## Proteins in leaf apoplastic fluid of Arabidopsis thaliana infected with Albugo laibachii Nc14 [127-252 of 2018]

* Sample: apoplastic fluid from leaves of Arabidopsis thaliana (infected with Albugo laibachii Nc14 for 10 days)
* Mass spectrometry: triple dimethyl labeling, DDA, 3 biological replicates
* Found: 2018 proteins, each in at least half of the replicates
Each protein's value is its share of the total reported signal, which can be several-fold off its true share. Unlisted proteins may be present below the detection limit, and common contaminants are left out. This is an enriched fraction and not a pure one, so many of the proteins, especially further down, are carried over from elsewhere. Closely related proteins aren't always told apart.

* F15K9.17, Eukaryotic aspartyl protease family protein	1500 ppm
* KTI5, Kunitz trypsin inhibitor 5	1500 ppm, known location: endoplasmic reticulum
* CRSP, CO(2)-response secreted protease	1500 ppm, known location: secreted and cell wall
* T24H18_120, Proline-tRNA ligase (DUF1680)	1500 ppm
* FLA2, Fasciclin-like arabinogalactan protein 2	1500 ppm, known location: cell membrane
* RUB2/RUB1, Ubiquitin-NEDD8-like protein RUB2	1500 ppm, known location: cytoplasm and nucleus
* FBA8, Fructose-bisphosphate aldolase 8, cytosolic	1400 ppm, known location: cytoplasm and cytosol
* LFNR1, Ferredoxin--NADP reductase, leaf isozyme 1, chloroplastic	1400 ppm, known location: plastid and chloroplast
* CSP41A, Chloroplast stem-loop binding protein of 41 kDa a, chloroplastic	1400 ppm, known location: plastid and chloroplast
* SAHH1, Adenosylhomocysteinase 1	1400 ppm
* FLA7, Fasciclin-like arabinogalactan protein 7	1400 ppm, known location: cell membrane
* BXL7, Probable beta-D-xylosidase 7	1400 ppm, known location: secreted and extracellular space
* MP3, Probable steroid-binding protein 3	1300 ppm, known location: nucleus
* TRX3, Thioredoxin H3	1300 ppm, known location: cytoplasm
* XTH7, Probable xyloglucan endotransglucosylase/hydrolase protein 7	1300 ppm, known location: secreted and cell wall
* PER71, Peroxidase 71	1300 ppm, known location: secreted
* At3g20820, Leucine-rich repeat (LRR) family protein	1300 ppm
* HSP70-1, Heat shock 70 kDa protein 1	1300 ppm, known location: cytoplasm and cytosol
* T30F21.20, AT1G78460 protein	1300 ppm
* AGAL2, Alpha-galactosidase 2	1300 ppm, known location: secreted and cell wall
* CYP18-4, Peptidyl-prolyl cis-trans isomerase CYP18-4	1300 ppm, known location: cytoplasm
* CICDH, Cytosolic isocitrate dehydrogenase [NADP]	1300 ppm, known location: cytoplasm and cytosol
* FAD-OXR, Berberine bridge enzyme-like 22	1300 ppm, known location: secreted and cell wall
* CCI44519.1, unnamed protein product from Albugo laibachii	1300 ppm
* ALDH2C4, Aldehyde dehydrogenase family 2 member C4	1300 ppm, known location: cytoplasm and cytosol
* UGP2, UTP--glucose-1-phosphate uridylyltransferase 2	1200 ppm, known location: cytoplasm
* BXL6, Probable beta-D-xylosidase 6	1200 ppm, known location: secreted and extracellular space
* PCAP1, Plasma membrane-associated cation-binding protein 1	1200 ppm, known location: cell membrane and cytoplasm
* GSTF10, Glutathione S-transferase F10	1200 ppm, known location: cytoplasm and cytosol
* A2/A4/A3/…, Elongation factor 1-alpha 2	1200 ppm, known location: cytoplasm
* FLA13, Fasciclin-like arabinogalactan protein 13	1200 ppm, known location: cell membrane
* GDCST, Aminomethyltransferase, mitochondrial	1200 ppm, known location: mitochondrion
* At2g43590, Endochitinase At2g43590	1200 ppm
* CCI10365.1, unnamed protein product from Albugo laibachii	1200 ppm
* LAP1, Leucine aminopeptidase 1	1200 ppm, known location: cytoplasm
* PPL1, PsbP-like protein 1, chloroplastic	1200 ppm, known location: plastid and chloroplast
* PER53, Peroxidase 53	1100 ppm, known location: secreted
* PGIP2, Polygalacturonase inhibitor 2	1100 ppm, known location: secreted and cell wall
* BFRUCT4, Acid beta-fructofuranosidase 4, vacuolar	1100 ppm, known location: vacuole and endoplasmic reticulum
* FLA1, Fasciclin-like arabinogalactan protein 1	1100 ppm, known location: secreted and extracellular space
* CSD2, Superoxide dismutase [Cu-Zn] 2, chloroplastic	1100 ppm, known location: plastid and chloroplast
* BGAL10, Beta-galactosidase 10	1100 ppm, known location: secreted and extracellular space
* TBL38, Protein trichome birefringence-like 38	1100 ppm, known location: membrane
* ALDH12A1, Delta-1-pyrroline-5-carboxylate dehydrogenase 12A1, mitochondrial	1100 ppm, known location: mitochondrion
* NDK1, Nucleoside diphosphate kinase 1	1100 ppm, known location: peroxisome and nucleus
* At3g23450, Transmembrane protein	1100 ppm
* TRXM2, Thioredoxin M2, chloroplastic	1100 ppm, known location: plastid and chloroplast
* SKS4, At4g22010	1100 ppm
* LTP4, Non-specific lipid-transfer protein 4	1100 ppm
* SCPL35, Serine carboxypeptidase-like 35	1100 ppm, known location: secreted
* XTH6, Probable xyloglucan endotransglucosylase/hydrolase protein 6	1100 ppm, known location: secreted and cell wall
* GDPDL3, Glycerophosphodiester phosphodiesterase GDPDL3	1100 ppm, known location: cell membrane
* GLO1, Glycolate oxidase 1	1000 ppm, known location: peroxisome
* RPI3, Probable ribose-5-phosphate isomerase 3, chloroplastic	1000 ppm, known location: plastid and chloroplast
* CPX1, Coproporphyrinogen-III oxidase 1, chloroplastic	1000 ppm, known location: plastid and chloroplast
* AGLU1, Maltase	1000 ppm
* GLN2, Glutamine synthetase, chloroplastic/mitochondrial	1000 ppm, known location: plastid and chloroplast
* CCI43949.1, unnamed protein product from Albugo laibachii	1000 ppm
* EMB2360, Glutathione reductase, chloroplastic	990 ppm, known location: plastid and chloroplast
* CRRSP38, Cysteine-rich repeat secretory protein 38	990 ppm, known location: secreted
* At5g07830, Heparanase-like protein 1	980 ppm, known location: lysosome and secreted
* IMDH3, 3-isopropylmalate dehydrogenase 3, chloroplastic	980 ppm, known location: plastid and chloroplast
* TGG3, Putative myrosinase 3	980 ppm
* PME17, Probable pectinesterase/pectinesterase inhibitor 17	980 ppm, known location: secreted and cell wall
* FOX1, Berberine bridge enzyme-like 3	980 ppm, known location: endoplasmic reticulum and cell membrane
* BGLU44, Beta-glucosidase 44	970 ppm, known location: secreted
* LPD1, Dihydrolipoyl dehydrogenase 1, mitochondrial	970 ppm, known location: mitochondrion
* CPN60, Chaperonin CPN60, mitochondrial	970 ppm, known location: mitochondrion
* CuAOgamma2, Amine oxidase [copper-containing] gamma 2	960 ppm, known location: secreted and extracellular space
* At3g23600, AT3g23600/MDB19_9	940 ppm
* At3g16850, Pectin lyase-like superfamily protein	930 ppm
* MOD1, Enoyl-[acyl-carrier-protein] reductase [NADH], chloroplastic	920 ppm, known location: plastid and chloroplast
* CCI46955.1, unnamed protein product from Albugo laibachii	900 ppm
* At3g05180, GDSL esterase/lipase At3g05180	900 ppm, known location: secreted
* OASB, Cysteine synthase, chloroplastic/chromoplastic	890 ppm, known location: plastid and chloroplast
* SBT4.11, Subtilisin-like protease SBT4.11	880 ppm, known location: secreted
* ALEU, Thiol protease aleurain	870 ppm, known location: vacuole
* THI1, Thiamine thiazole synthase, chloroplastic	870 ppm, known location: plastid and chloroplast
* F14J22.4, AT1G49750 protein	870 ppm
* At5g20950, Beta-D-glucan exohydrolase-like protein	860 ppm
* At1g28600, GDSL esterase/lipase At1g28600	860 ppm, known location: secreted
* F8K7.10, DPP6 N-terminal domain-like protein	820 ppm
* CYP18-3, Peptidyl-prolyl cis-trans isomerase CYP18-3	810 ppm, known location: cytoplasm
* At5g11420, BIIDXI-like protein At5g11420	800 ppm, known location: secreted and cell wall
* PER3, Peroxidase 3	790 ppm, known location: secreted
* PAE3, Pectin acetylesterase 3	780 ppm, known location: secreted and cell wall
* At1g70730, Probable phosphoglucomutase, cytoplasmic 2	770 ppm, known location: cytoplasm
* HSP70-6, Heat shock 70 kDa protein 6, chloroplastic	770 ppm, known location: plastid and chloroplast
* At3g24170, Glutathione reductase, cytosolic	760 ppm, known location: cytoplasm
* ALDH11A3, NADP-dependent glyceraldehyde-3-phosphate dehydrogenase	760 ppm, known location: cytoplasm
* PDIL1-1, Protein disulfide isomerase-like 1-1	750 ppm, known location: endoplasmic reticulum and vacuole
* ChiC, Class V chitinase	750 ppm
* GSTF7, Glutathione S-transferase F7	740 ppm, known location: cytoplasm and cytosol
* PER52, Peroxidase 52	740 ppm, known location: secreted
* F14J22.5, F14J22.5 protein	730 ppm
* NIR1, Ferredoxin--nitrite reductase, chloroplastic	730 ppm, known location: plastid and chloroplast
* GSTF8, Glutathione S-transferase F8, chloroplastic	730 ppm, known location: plastid and chloroplast
* GRXC2, Glutaredoxin-C2	730 ppm, known location: cytoplasm
* AlNc14C92G5761;CCI43377.1 from Albugo laibachii	720 ppm
* PMDH2, Malate dehydrogenase 2, peroxisomal	710 ppm, known location: peroxisome
* FUC95A, Alpha-L-fucosidase 2	710 ppm, known location: secreted and extracellular space
* CYP38, Peptidyl-prolyl cis-trans isomerase CYP38, chloroplastic	710 ppm, known location: plastid and chloroplast
* At2g44920, Thylakoid lumenal 15 kDa protein 1, chloroplastic	710 ppm, known location: plastid and chloroplast
* RD21A, Cysteine proteinase RD21A	700 ppm, known location: vacuole and Golgi
* LPD2, Dihydrolipoyl dehydrogenase 2, chloroplastic	700 ppm, known location: plastid and chloroplast
* MDAR1, Monodehydroascorbate reductase 1, peroxisomal	700 ppm, known location: peroxisome
* MDAR5, Monodehydroascorbate reductase, chloroplastic/mitochondrial	690 ppm, known location: plastid and chloroplast
* CCI50303.1, unnamed protein product from Albugo laibachii	670 ppm
* LHCB1.2/LHCB1.1/LHCB1.3, Chlorophyll a-b binding protein 3, chloroplastic	670 ppm, known location: plastid and chloroplast
* GEP, Probable glutamyl endopeptidase, chloroplastic	670 ppm, known location: plastid and chloroplast
* At4g34480, Glucan endo-1,3-beta-glucosidase 7	670 ppm, known location: secreted and cell wall
* TCTP1, Translationally-controlled tumor protein 1	660 ppm, known location: cytoplasm and cytosol
* CP31A, 31 kDa ribonucleoprotein, chloroplastic	660 ppm, known location: plastid and chloroplast
* BCA1, Beta carbonic anhydrase 1, chloroplastic	660 ppm, known location: plastid and chloroplast
* At1g33610, Leucine-rich repeat (LRR) family protein	660 ppm
* BFRUCT3, Acid beta-fructofuranosidase 3, vacuolar	650 ppm, known location: membrane and vacuole
* ACBP6, Acyl-CoA-binding domain-containing protein 6	650 ppm, known location: cytoplasm and cell membrane
* RBG8, Glycine-rich RNA-binding protein 8	650 ppm, known location: cytoplasm and nucleus
* At3g63540, Thylakoid lumenal 19 kDa protein, chloroplastic	650 ppm, known location: plastid and chloroplast
* VHA-A, V-type proton ATPase catalytic subunit A	640 ppm, known location: vacuole
* BGAL1, Beta-galactosidase 1	640 ppm, known location: secreted and extracellular space
* APX1, L-ascorbate peroxidase 1, cytosolic	640 ppm, known location: cytoplasm
* At1g67280, Probable lactoylglutathione lyase, chloroplastic	630 ppm, known location: plastid and chloroplast
* FKBP13, Peptidyl-prolyl cis-trans isomerase FKBP13, chloroplastic	630 ppm, known location: plastid and chloroplast
* SHM1, Serine hydroxymethyltransferase 1, mitochondrial	630 ppm, known location: mitochondrion and cytoplasm
* GAPB, Glyceraldehyde-3-phosphate dehydrogenase GAPB, chloroplastic	630 ppm, known location: plastid and chloroplast